# qcr10 Cytochrome b-c1 complex subunit 10, Schizosaccharomyces pombe

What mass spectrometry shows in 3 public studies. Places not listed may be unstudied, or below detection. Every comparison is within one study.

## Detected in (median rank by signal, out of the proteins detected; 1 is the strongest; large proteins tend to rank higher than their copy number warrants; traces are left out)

• cultured cells | rank 1200 of 2400 (2 studies)

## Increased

• Schizosaccharomyces pombe whole-cell lysates; phosphate-free medium for 8 h vs before starvation: 1.9-fold
• Schizosaccharomyces pombe whole-cell lysates; phosphate-free medium for 12 h vs before starvation: 1.7-fold
• Schizosaccharomyces pombe whole-cell lysates; phosphate-free medium for 24 h vs before starvation: 2.1-fold

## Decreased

• fission yeast p41-nmt1:slp1 cells grown in EMM; thiamine (4 h, slp1 repression) vs 0 h: 1.6-fold (n=4)
• fission yeast p41-nmt1:slp1 cells grown in EMM; thiamine (6 h, slp1 repression) vs 0 h: 1.8-fold (n=4)